Title: Saccharomyces cerevisiae ATG36 – Autophagy-related protein 36 [P46983]

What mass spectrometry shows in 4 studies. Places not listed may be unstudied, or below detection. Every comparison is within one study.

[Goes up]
- ups1Δ vs wild type, in Saccharomyces cerevisiae cells grown in synthetic complete glucose medium: 2× (n=4)
- 2 h glycerol at 37°C vs glucose, wild type, in Saccharomyces cerevisiae BY4741 cells: quantified only in WT glycerol (n=4)
- PSD1 overexpression import stress vs no stress, in whole-cell lysates of W303 yeast expressing V5-Pdr3: 1.6× (n=3)

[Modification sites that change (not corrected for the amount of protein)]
- S13 phosphorylation (P46983): nitrogen starvation vs exponential growth, wild type, in Saccharomyces cerevisiae wild-type cells grown in synthetic dextrose complete medium: 1.5× lower (n=6)
- S65 phosphorylation (P46983): nitrogen starvation vs exponential growth, wild type, in Saccharomyces cerevisiae wild-type cells grown in synthetic dextrose complete medium: 2× higher (n=6)